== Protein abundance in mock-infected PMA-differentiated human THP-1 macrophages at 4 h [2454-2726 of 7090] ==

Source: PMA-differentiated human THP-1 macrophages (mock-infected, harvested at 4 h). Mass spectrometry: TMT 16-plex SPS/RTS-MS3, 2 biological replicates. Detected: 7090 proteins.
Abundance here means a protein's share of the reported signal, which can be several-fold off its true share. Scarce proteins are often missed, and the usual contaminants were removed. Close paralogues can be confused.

{"gene": "MRPS17", "description": "Small ribosomal subunit protein uS17m", "share (ppm)": 120}
{"gene": "LAMP2", "description": "Lysosome-associated membrane glycoprotein 2", "share (ppm)": 120}
{"gene": "ADPGK", "description": "ADP-dependent glucokinase", "share (ppm)": 120}
{"gene": "HNRNPF", "description": "Heterogeneous nuclear ribonucleoprotein F", "share (ppm)": 120}
{"gene": "GOSR1", "description": "Golgi SNAP receptor complex member 1", "share (ppm)": 120}
{"gene": "ELF1", "description": "ETS-related transcription factor Elf-1", "share (ppm)": 120}
{"gene": "SRP19", "description": "Signal recognition particle 19 kDa protein", "share (ppm)": 120}
{"gene": "SURF6", "description": "Surfeit locus protein 6", "share (ppm)": 120}
{"gene": "ABCF3", "description": "ATP-binding cassette sub-family F member 3", "share (ppm)": 120}
{"gene": "NOL10", "description": "Nucleolar protein 10", "share (ppm)": 120}
{"gene": "B3GLCT", "description": "Beta-1,3-glucosyltransferase", "share (ppm)": 120}
{"gene": "ABCA1", "description": "Phospholipid-transporting ATPase ABCA1", "share (ppm)": 120}
{"gene": "ARSB", "description": "Arylsulfatase B", "share (ppm)": 120}
{"gene": "ACAA2", "description": "3-ketoacyl-CoA thiolase, mitochondrial", "share (ppm)": 120}
{"gene": "MRPL20", "description": "Large ribosomal subunit protein bL20m", "share (ppm)": 120}
{"gene": "GPS1", "description": "COP9 signalosome complex subunit 1", "share (ppm)": 120}
{"gene": "MAPRE3", "description": "Microtubule-associated protein RP/EB family member 3", "share (ppm)": 120}
{"gene": "ZNF207", "description": "BUB3-interacting and GLEBS motif-containing protein ZNF207", "share (ppm)": 120}
{"gene": "THOC3", "description": "THO complex subunit 3", "share (ppm)": 120}
{"gene": "BYSL", "description": "Bystin", "share (ppm)": 120}
{"gene": "STRIP1", "description": "Striatin-interacting protein 1", "share (ppm)": 120}
{"gene": "RCL1", "description": "RNA 3'-terminal phosphate cyclase-like protein", "share (ppm)": 120}
{"gene": "YKT6", "description": "Synaptobrevin homolog YKT6", "share (ppm)": 120}
{"gene": "ZC3H7B", "description": "Zinc finger CCCH domain-containing protein 7B", "share (ppm)": 120}
{"gene": "SLC27A4", "description": "Long-chain fatty acid transport protein 4", "share (ppm)": 120}
{"gene": "SEC23A", "description": "Protein transport protein Sec23A", "share (ppm)": 120}
{"gene": "ATAD3A", "description": "ATPase family AAA domain-containing protein 3A", "share (ppm)": 120}
{"gene": "SYNRG", "description": "Synergin gamma", "share (ppm)": 120}
{"gene": "TARS2", "description": "Threonine--tRNA ligase, mitochondrial", "share (ppm)": 120}
{"gene": "CUX1", "description": "Homeobox protein cut-like 1", "share (ppm)": 120}
{"gene": "CYB5R4", "description": "Cytochrome b5 reductase 4", "share (ppm)": 120}
{"gene": "RAB4B", "description": "Ras-related protein Rab-4B", "share (ppm)": 120}
{"gene": "NOP9", "description": "Nucleolar protein 9", "share (ppm)": 120}
{"gene": "MCM3AP", "description": "Germinal-center associated nuclear protein", "share (ppm)": 120}
{"gene": "SNX13", "description": "Sorting nexin-13", "share (ppm)": 120}
{"gene": "WDFY1", "description": "WD repeat and FYVE domain-containing protein 1", "share (ppm)": 120}
{"gene": "RB1", "description": "Retinoblastoma-associated protein", "share (ppm)": 120}
{"gene": "CYTH2", "description": "Cytohesin-2", "share (ppm)": 120}
{"gene": "YRDC", "description": "Threonylcarbamoyl-AMP synthase", "share (ppm)": 120}
{"gene": "PBRM1", "description": "Protein polybromo-1", "share (ppm)": 120}
{"gene": "SPR", "description": "Sepiapterin reductase", "share (ppm)": 120}
{"gene": "YME1L1", "description": "ATP-dependent zinc metalloprotease YME1L1", "share (ppm)": 120}
{"gene": "RIOK2", "description": "Serine/threonine-protein kinase RIO2", "share (ppm)": 120}
{"gene": "ALDOC", "description": "Fructose-bisphosphate aldolase C", "share (ppm)": 120}
{"gene": "ODR4", "description": "Protein odr-4 homolog", "share (ppm)": 120}
{"gene": "TIAL1", "description": "Nucleolysin TIAR", "share (ppm)": 120}
{"gene": "EML3", "description": "Echinoderm microtubule-associated protein-like 3", "share (ppm)": 120}
{"gene": "TRPM7", "description": "Transient receptor potential cation channel subfamily M member 7", "share (ppm)": 120}
{"gene": "STAMBP", "description": "STAM-binding protein", "share (ppm)": 120}
{"gene": "USP34", "description": "Ubiquitin carboxyl-terminal hydrolase 34", "share (ppm)": 120}
{"gene": "GIGYF2", "description": "GRB10-interacting GYF protein 2", "share (ppm)": 120}
{"gene": "MTMR6", "description": "Phosphatidylinositol-3,5-bisphosphate 3-phosphatase MTMR6", "share (ppm)": 120}
{"gene": "GFUS", "description": "GDP-L-fucose synthase", "share (ppm)": 120}
{"gene": "PCYT1A", "description": "Choline-phosphate cytidylyltransferase A", "share (ppm)": 120}
{"gene": "HIP1", "description": "Huntingtin-interacting protein 1", "share (ppm)": 120}
{"gene": "ISG15", "description": "Ubiquitin-like protein ISG15", "share (ppm)": 120}
{"gene": "RINT1", "description": "RAD50-interacting protein 1", "share (ppm)": 120}
{"gene": "ATP11A", "description": "Phospholipid-transporting ATPase IH", "share (ppm)": 120}
{"gene": "ARMC8", "description": "Armadillo repeat-containing protein 8", "share (ppm)": 120}
{"gene": "PSMB6", "description": "Proteasome subunit beta type-6", "share (ppm)": 120}
{"gene": "PKLR", "description": "Pyruvate kinase PKLR", "share (ppm)": 120}
{"gene": "PCYOX1", "description": "Prenylcysteine oxidase 1", "share (ppm)": 120}
{"gene": "PSMD5", "description": "26S proteasome non-ATPase regulatory subunit 5", "share (ppm)": 120}
{"gene": "RAB22A", "description": "Ras-related protein Rab-22A", "share (ppm)": 120}
{"gene": "ALDH1A2", "description": "Retinal dehydrogenase 2", "share (ppm)": 120}
{"gene": "TXN2", "description": "Thioredoxin, mitochondrial", "share (ppm)": 120}
{"gene": "SF3A2", "description": "Splicing factor 3A subunit 2", "share (ppm)": 120}
{"gene": "ZFAND6", "description": "AN1-type zinc finger protein 6", "share (ppm)": 120}
{"gene": "GABPA", "description": "GA-binding protein alpha chain", "share (ppm)": 120}
{"gene": "MORC2", "description": "ATPase MORC2", "share (ppm)": 120}
{"gene": "TXNDC9", "description": "Thioredoxin domain-containing protein 9", "share (ppm)": 120}
{"gene": "HOOK3", "description": "Protein Hook homolog 3", "share (ppm)": 120}
{"gene": "GMFB", "description": "Glia maturation factor beta", "share (ppm)": 120}
{"gene": "CENPB", "description": "Major centromere autoantigen B", "share (ppm)": 120}
{"gene": "BTF3", "description": "Transcription factor BTF3", "share (ppm)": 120}
{"gene": "IFT27", "description": "Intraflagellar transport protein 27 homolog", "share (ppm)": 120}
{"gene": "STX18", "description": "Syntaxin-18", "share (ppm)": 120}
{"gene": "POLDIP3", "description": "Polymerase delta-interacting protein 3", "share (ppm)": 120}
{"gene": "SMG7", "description": "Nonsense-mediated mRNA decay factor SMG7", "share (ppm)": 120}
{"gene": "PEA15", "description": "Astrocytic phosphoprotein PEA-15", "share (ppm)": 120}
{"gene": "S100A10", "description": "Protein S100-A10", "share (ppm)": 120}
{"gene": "ANKS1A", "description": "Ankyrin repeat and SAM domain-containing protein 1A", "share (ppm)": 120}
{"gene": "NOL6", "description": "Nucleolar protein 6", "share (ppm)": 120}
{"gene": "HNRNPA0", "description": "Heterogeneous nuclear ribonucleoprotein A0", "share (ppm)": 120}
{"gene": "CEP128", "description": "Centrosomal protein of 128 kDa", "share (ppm)": 120}
{"gene": "PRORP", "description": "Mitochondrial ribonuclease P catalytic subunit", "share (ppm)": 120}
{"gene": "THUMPD3", "description": "tRNA (guanine(6)-N(2))-methyltransferase THUMP3", "share (ppm)": 120}
{"gene": "SPTLC1", "description": "Serine palmitoyltransferase 1", "share (ppm)": 120}
{"gene": "SDSL", "description": "Serine dehydratase-like", "share (ppm)": 120}
{"gene": "ATXN3", "description": "Ataxin-3", "share (ppm)": 120}
{"gene": "WDR77", "description": "Methylosome protein WDR77", "share (ppm)": 120}
{"gene": "POLR2G", "description": "DNA-directed RNA polymerase II subunit RPB7", "share (ppm)": 120}
{"gene": "EDEM1", "description": "ER degradation-enhancing alpha-mannosidase-like protein 1", "share (ppm)": 120}
{"gene": "TEFM", "description": "Transcription elongation factor, mitochondrial", "share (ppm)": 120}
{"gene": "DCAF8", "description": "DDB1- and CUL4-associated factor 8", "share (ppm)": 120}
{"gene": "NDUFA4", "description": "Cytochrome c oxidase subunit NDUFA4", "share (ppm)": 120}
{"gene": "COX5B", "description": "Cytochrome c oxidase subunit 5B, mitochondrial", "share (ppm)": 120}
{"gene": "BCAT1", "description": "Branched-chain-amino-acid aminotransferase, cytosolic", "share (ppm)": 120}
{"gene": "PRKAA1", "description": "5'-AMP-activated protein kinase catalytic subunit alpha-1", "share (ppm)": 120}
{"gene": "RUFY2", "description": "RUN and FYVE domain-containing protein 2", "share (ppm)": 120}
{"gene": "PREX1", "description": "Phosphatidylinositol 3,4,5-trisphosphate-dependent Rac exchanger 1 protein", "share (ppm)": 120}
{"gene": "RBM22", "description": "Pre-mRNA-splicing factor RBM22", "share (ppm)": 120}
{"gene": "TFAM", "description": "Transcription factor A, mitochondrial", "share (ppm)": 120}
{"gene": "RIPOR1", "description": "Rho family-interacting cell polarization regulator 1", "share (ppm)": 120}
{"gene": "MAP3K5", "description": "Mitogen-activated protein kinase kinase kinase 5", "share (ppm)": 120}
{"gene": "ATP5MG", "description": "ATP synthase F(0) complex subunit g, mitochondrial", "share (ppm)": 120}
{"gene": "PIGG", "description": "GPI ethanolamine phosphate transferase 2, catalytic subunit", "share (ppm)": 120}
{"gene": "POFUT1", "description": "GDP-fucose protein O-fucosyltransferase 1", "share (ppm)": 120}
{"gene": "NUDT2", "description": "Bis(5'-nucleosyl)-tetraphosphatase [asymmetrical]", "share (ppm)": 120}
{"gene": "DDX39A", "description": "ATP-dependent RNA helicase DDX39A", "share (ppm)": 120}
{"gene": "TSFM", "description": "Elongation factor Ts, mitochondrial", "share (ppm)": 120}
{"gene": "UQCRFS1", "description": "Cytochrome b-c1 complex subunit Rieske, mitochondrial", "share (ppm)": 120}
{"gene": "MINPP1", "description": "Multiple inositol polyphosphate phosphatase 1", "share (ppm)": 120}
{"gene": "RAB11FIP1", "description": "Rab11 family-interacting protein 1", "share (ppm)": 120}
{"gene": "KDM1A", "description": "Lysine-specific histone demethylase 1A", "share (ppm)": 120}
{"gene": "DGLUCY", "description": "D-glutamate cyclase, mitochondrial", "share (ppm)": 120}
{"gene": "ERBIN", "description": "Erbin", "share (ppm)": 120}
{"gene": "ATG4B", "description": "Cysteine protease ATG4B", "share (ppm)": 120}
{"gene": "CHSY1", "description": "Chondroitin sulfate synthase 1", "share (ppm)": 120}
{"gene": "NECAP2", "description": "Adaptin ear-binding coat-associated protein 2", "share (ppm)": 110}
{"gene": "NACC1", "description": "Nucleus accumbens-associated protein 1", "share (ppm)": 110}
{"gene": "COPS3", "description": "COP9 signalosome complex subunit 3", "share (ppm)": 110}
{"gene": "CC2D1A", "description": "Coiled-coil and C2 domain-containing protein 1A", "share (ppm)": 110}
{"gene": "COPS6", "description": "COP9 signalosome complex subunit 6", "share (ppm)": 110}
{"gene": "ITPKB", "description": "Inositol-trisphosphate 3-kinase B", "share (ppm)": 110}
{"gene": "MED24", "description": "Mediator of RNA polymerase II transcription subunit 24", "share (ppm)": 110}
{"gene": "CSNK1A1", "description": "Casein kinase I isoform alpha", "share (ppm)": 110}
{"gene": "SLC35B2", "description": "Adenosine 3'-phospho 5'-phosphosulfate transporter 1", "share (ppm)": 110}
{"gene": "SYAP1", "description": "Synapse-associated protein 1", "share (ppm)": 110}
{"gene": "EED", "description": "Polycomb protein EED", "share (ppm)": 110}
{"gene": "DDX50", "description": "ATP-dependent RNA helicase DDX50", "share (ppm)": 110}
{"gene": "DNAJB11", "description": "DnaJ homolog subfamily B member 11", "share (ppm)": 110}
{"gene": "HIBCH", "description": "3-hydroxyisobutyryl-CoA hydrolase, mitochondrial", "share (ppm)": 110}
{"gene": "RAD54L2", "description": "Helicase ARIP4", "share (ppm)": 110}
{"gene": "PRRC1", "description": "Protein PRRC1", "share (ppm)": 110}
{"gene": "FGR", "description": "Tyrosine-protein kinase Fgr", "share (ppm)": 110}
{"gene": "RNF14", "description": "E3 ubiquitin-protein ligase RNF14", "share (ppm)": 110}
{"gene": "RBCK1", "description": "RanBP-type and C3HC4-type zinc finger-containing protein 1", "share (ppm)": 110}
{"gene": "ARPC5L", "description": "Actin-related protein 2/3 complex subunit 5-like protein", "share (ppm)": 110}
{"gene": "RBM33", "description": "RNA-binding protein 33", "share (ppm)": 110}
{"gene": "DBN1", "description": "Drebrin", "share (ppm)": 110}
{"gene": "NDUFB7", "description": "NADH dehydrogenase [ubiquinone] 1 beta subcomplex subunit 7", "share (ppm)": 110}
{"gene": "SNRNP40", "description": "U5 small nuclear ribonucleoprotein 40 kDa protein", "share (ppm)": 110}
{"gene": "NCAPH", "description": "Condensin complex subunit 2", "share (ppm)": 110}
{"gene": "ATP6AP2", "description": "Renin receptor", "share (ppm)": 110}
{"gene": "ZNF281", "description": "Zinc finger protein 281", "share (ppm)": 110}
{"gene": "MRPL16", "description": "Large ribosomal subunit protein uL16m", "share (ppm)": 110}
{"gene": "MTMR12", "description": "Myotubularin-related protein 12", "share (ppm)": 110}
{"gene": "GUSB", "description": "Beta-glucuronidase", "share (ppm)": 110}
{"gene": "LGALS8", "description": "Galectin-8", "share (ppm)": 110}
{"gene": "RCOR1", "description": "REST corepressor 1", "share (ppm)": 110}
{"gene": "CLCC1", "description": "Chloride channel CLIC-like protein 1", "share (ppm)": 110}
{"gene": "DHX37", "description": "Probable ATP-dependent RNA helicase DHX37", "share (ppm)": 110}
{"gene": "LRIF1", "description": "Ligand-dependent nuclear receptor-interacting factor 1", "share (ppm)": 110}
{"gene": "BTF3L4", "description": "Transcription factor BTF3 homolog 4", "share (ppm)": 110}
{"gene": "RALB", "description": "Ras-related protein Ral-B", "share (ppm)": 110}
{"gene": "CMSS1", "description": "Protein CMSS1", "share (ppm)": 110}
{"gene": "DCK", "description": "Deoxycytidine kinase", "share (ppm)": 110}
{"gene": "SPART", "description": "Spartin", "share (ppm)": 110}
{"gene": "UBFD1", "description": "Ubiquitin domain-containing protein UBFD1", "share (ppm)": 110}
{"gene": "GALNT7", "description": "N-acetylgalactosaminyltransferase 7", "share (ppm)": 110}
{"gene": "DCTN1", "description": "Dynactin subunit 1", "share (ppm)": 110}
{"gene": "MSRA", "description": "Mitochondrial peptide methionine sulfoxide reductase", "share (ppm)": 110}
{"gene": "SPTLC2", "description": "Serine palmitoyltransferase 2", "share (ppm)": 110}
{"gene": "VPS45", "description": "Vacuolar protein sorting-associated protein 45", "share (ppm)": 110}
{"gene": "LPCAT1", "description": "Lysophosphatidylcholine acyltransferase 1", "share (ppm)": 110}
{"gene": "CASP3", "description": "Caspase-3", "share (ppm)": 110}
{"gene": "PITPNA", "description": "Phosphatidylinositol transfer protein alpha isoform", "share (ppm)": 110}
{"gene": "COG5", "description": "Conserved oligomeric Golgi complex subunit 5", "share (ppm)": 110}
{"gene": "TANGO6", "description": "Transport and Golgi organization protein 6 homolog", "share (ppm)": 110}
{"gene": "TAF4", "description": "Transcription initiation factor TFIID subunit 4", "share (ppm)": 110}
{"gene": "INTS8", "description": "Integrator complex subunit 8", "share (ppm)": 110}
{"gene": "EEPD1", "description": "Endonuclease/exonuclease/phosphatase family domain-containing protein 1", "share (ppm)": 110}
{"gene": "TAP1", "description": "Antigen peptide transporter 1", "share (ppm)": 110}
{"gene": "ZFYVE26", "description": "Zinc finger FYVE domain-containing protein 26", "share (ppm)": 110}
{"gene": "ARHGEF7", "description": "Rho guanine nucleotide exchange factor 7", "share (ppm)": 110}
{"gene": "POLA1", "description": "DNA polymerase alpha catalytic subunit", "share (ppm)": 110}
{"gene": "NCSTN", "description": "Nicastrin", "share (ppm)": 110}
{"gene": "XAB2", "description": "Pre-mRNA-splicing factor SYF1", "share (ppm)": 110}
{"gene": "FAM91A1", "description": "Protein FAM91A1", "share (ppm)": 110}
{"gene": "TRAPPC4", "description": "Trafficking protein particle complex subunit 4", "share (ppm)": 110}
{"gene": "MRPS9", "description": "Small ribosomal subunit protein uS9m", "share (ppm)": 110}
{"gene": "NUDCD3", "description": "NudC domain-containing protein 3", "share (ppm)": 110}
{"gene": "ERICH1", "description": "Glutamate-rich protein 1", "share (ppm)": 110}
{"gene": "AP2S1", "description": "AP-2 complex subunit sigma", "share (ppm)": 110}
{"gene": "NOP53", "description": "Ribosome biogenesis protein NOP53", "share (ppm)": 110}
{"gene": "POLR2J", "description": "DNA-directed RNA polymerase II subunit RPB11-a", "share (ppm)": 110}
{"gene": "FNTA", "description": "Protein farnesyltransferase/geranylgeranyltransferase type-1 subunit alpha", "share (ppm)": 110}
{"gene": "CEP43", "description": "Centrosomal protein 43", "share (ppm)": 110}
{"gene": "HDHD5", "description": "Haloacid dehalogenase-like hydrolase domain-containing 5", "share (ppm)": 110}
{"gene": "CHMP1B", "description": "Charged multivesicular body protein 1b", "share (ppm)": 110}
{"gene": "CDK13", "description": "Cyclin-dependent kinase 13", "share (ppm)": 110}
{"gene": "TAOK1", "description": "Serine/threonine-protein kinase TAO1", "share (ppm)": 110}
{"gene": "DDX47", "description": "Probable ATP-dependent RNA helicase DDX47", "share (ppm)": 110}
{"gene": "ELMOD2", "description": "ELMO domain-containing protein 2", "share (ppm)": 110}
{"gene": "MGA", "description": "MAX gene-associated protein", "share (ppm)": 110}
{"gene": "KDM1B", "description": "Lysine-specific histone demethylase 2", "share (ppm)": 110}
{"gene": "NCOR2", "description": "Nuclear receptor corepressor 2", "share (ppm)": 110}
{"gene": "ABCB7", "description": "Iron-sulfur clusters transporter ABCB7, mitochondrial", "share (ppm)": 110}
{"gene": "N4BP1", "description": "NEDD4-binding protein 1", "share (ppm)": 110}
{"gene": "ABRACL", "description": "Costars family protein ABRACL", "share (ppm)": 110}
{"gene": "PCF11", "description": "Pre-mRNA cleavage complex 2 protein Pcf11", "share (ppm)": 110}
{"gene": "EIF2AK4", "description": "eIF-2-alpha kinase GCN2", "share (ppm)": 110}
{"gene": "POGLUT3", "description": "Protein O-glucosyltransferase 3", "share (ppm)": 110}
{"gene": "P3H1", "description": "Prolyl 3-hydroxylase 1", "share (ppm)": 110}
{"gene": "MIB1", "description": "E3 ubiquitin-protein ligase MIB1", "share (ppm)": 110}
{"gene": "GLB1", "description": "Beta-galactosidase", "share (ppm)": 110}
{"gene": "OGFR", "description": "Opioid growth factor receptor", "share (ppm)": 110}
{"gene": "RPL36", "description": "Large ribosomal subunit protein eL36", "share (ppm)": 110}
{"gene": "NUDCD1", "description": "NudC domain-containing protein 1", "share (ppm)": 110}
{"gene": "PIK3R1", "description": "Phosphatidylinositol 3-kinase regulatory subunit alpha", "share (ppm)": 110}
{"gene": "RPS21", "description": "Small ribosomal subunit protein eS21", "share (ppm)": 110}
{"gene": "SMG8", "description": "Nonsense-mediated mRNA decay factor SMG8", "share (ppm)": 110}
{"gene": "PPP6R2", "description": "Serine/threonine-protein phosphatase 6 regulatory subunit 2", "share (ppm)": 110}
{"gene": "THEMIS2", "description": "Protein THEMIS2", "share (ppm)": 110}
{"gene": "MKNK1", "description": "MAP kinase-interacting serine/threonine-protein kinase 1", "share (ppm)": 110}
{"gene": "SF1", "description": "Splicing factor 1", "share (ppm)": 110}
{"gene": "ADRM1", "description": "Proteasomal ubiquitin receptor ADRM1", "share (ppm)": 110}
{"gene": "UBA3", "description": "NEDD8-activating enzyme E1 catalytic subunit", "share (ppm)": 110}
{"gene": "SUZ12", "description": "Polycomb protein SUZ12", "share (ppm)": 110}
{"gene": "PNO1", "description": "RNA-binding protein PNO1", "share (ppm)": 110}
{"gene": "MEPCE", "description": "7SK snRNA methylphosphate capping enzyme", "share (ppm)": 110}
{"gene": "PSMG1", "description": "Proteasome assembly chaperone 1", "share (ppm)": 110}
{"gene": "PRKCE", "description": "Protein kinase C epsilon type", "share (ppm)": 110}
{"gene": "SOS1", "description": "Son of sevenless homolog 1", "share (ppm)": 110}
{"gene": "MAGEB2", "description": "Melanoma-associated antigen B2", "share (ppm)": 110}
{"gene": "DOCK4", "description": "Dedicator of cytokinesis protein 4", "share (ppm)": 110}
{"gene": "ELOB", "description": "Elongin-B", "share (ppm)": 110}
{"gene": "FNDC3B", "description": "Fibronectin type III domain-containing protein 3B", "share (ppm)": 110}
{"gene": "MEF2D", "description": "Myocyte-specific enhancer factor 2D", "share (ppm)": 110}
{"gene": "YTHDF2", "description": "YTH domain-containing family protein 2", "share (ppm)": 110}
{"gene": "STUB1", "description": "E3 ubiquitin-protein ligase CHIP", "share (ppm)": 110}
{"gene": "CERT1", "description": "Ceramide transfer protein", "share (ppm)": 110}
{"gene": "RNF31", "description": "E3 ubiquitin-protein ligase RNF31", "share (ppm)": 110}
{"gene": "MTCH2", "description": "Mitochondrial carrier homolog 2", "share (ppm)": 110}
{"gene": "ATG3", "description": "Ubiquitin-like-conjugating enzyme ATG3", "share (ppm)": 110}
{"gene": "RAC2", "description": "Ras-related C3 botulinum toxin substrate 2", "share (ppm)": 110}
{"gene": "NUP85", "description": "Nuclear pore complex protein Nup85", "share (ppm)": 110}
{"gene": "VLDLR", "description": "Very low-density lipoprotein receptor", "share (ppm)": 110}
{"gene": "ME3", "description": "NADP-dependent malic enzyme, mitochondrial", "share (ppm)": 110}
{"gene": "PLAUR", "description": "Urokinase plasminogen activator surface receptor", "share (ppm)": 110}
{"gene": "SLC30A1", "description": "Proton-coupled zinc antiporter SLC30A1", "share (ppm)": 110}
{"gene": "RAP2C", "description": "Ras-related protein Rap-2c", "share (ppm)": 110}
{"gene": "GMDS", "description": "GDP-mannose 4,6 dehydratase", "share (ppm)": 110}
{"gene": "PI4KB", "description": "Phosphatidylinositol 4-kinase beta", "share (ppm)": 110}
{"gene": "REXO4", "description": "RNA exonuclease 4", "share (ppm)": 110}
{"gene": "GDAP2", "description": "Ganglioside-induced differentiation-associated protein 2", "share (ppm)": 110}
{"gene": "PIGS", "description": "GPI-anchor transamidase component PIGS", "share (ppm)": 110}
{"gene": "GPC3", "description": "Glypican-3", "share (ppm)": 110}
{"gene": "YTHDC1", "description": "YTH domain-containing protein 1", "share (ppm)": 110}
{"gene": "LIMK2", "description": "LIM domain kinase 2", "share (ppm)": 110}
{"gene": "C14orf119", "description": "Uncharacterized protein C14orf119", "share (ppm)": 110}
{"gene": "DDX19A", "description": "ATP-dependent RNA helicase DDX19A", "share (ppm)": 110}
{"gene": "JAK1", "description": "Tyrosine-protein kinase JAK1", "share (ppm)": 110}
{"gene": "CPNE3", "description": "Copine-3", "share (ppm)": 110}
{"gene": "RIF1", "description": "Telomere-associated protein RIF1", "share (ppm)": 110}
{"gene": "ENSA", "description": "Alpha-endosulfine", "share (ppm)": 110}
{"gene": "GPATCH11", "description": "G patch domain-containing protein 11", "share (ppm)": 110}
{"gene": "KLC2", "description": "Kinesin light chain 2", "share (ppm)": 110}
{"gene": "TRA2B", "description": "Transformer-2 protein homolog beta", "share (ppm)": 110}
{"gene": "ACADS", "description": "Short-chain specific acyl-CoA dehydrogenase, mitochondrial", "share (ppm)": 110}
{"gene": "ILVBL", "description": "2-hydroxyacyl-CoA lyase 2", "share (ppm)": 110}
{"gene": "GCLM", "description": "Glutamate--cysteine ligase regulatory subunit", "share (ppm)": 110}
{"gene": "PAFAH1B3", "description": "Platelet-activating factor acetylhydrolase IB subunit alpha1", "share (ppm)": 110}
{"gene": "OTULINL", "description": "Inactive ubiquitin thioesterase OTULINL", "share (ppm)": 110}
{"gene": "SRSF5", "description": "Serine/arginine-rich splicing factor 5", "share (ppm)": 110}
{"gene": "ZMYM3", "description": "Zinc finger MYM-type protein 3", "share (ppm)": 110}
{"gene": "ERCC6", "description": "DNA excision repair protein ERCC-6", "share (ppm)": 110}
{"gene": "TANC1", "description": "Protein TANC1", "share (ppm)": 110}
{"gene": "LANCL1", "description": "Glutathione S-transferase LANCL1", "share (ppm)": 110}
{"gene": "GGA1", "description": "ADP-ribosylation factor-binding protein GGA1", "share (ppm)": 110}
{"gene": "CPM", "description": "Carboxypeptidase M", "share (ppm)": 110}
{"gene": "GTPBP6", "description": "Putative GTP-binding protein 6", "share (ppm)": 110}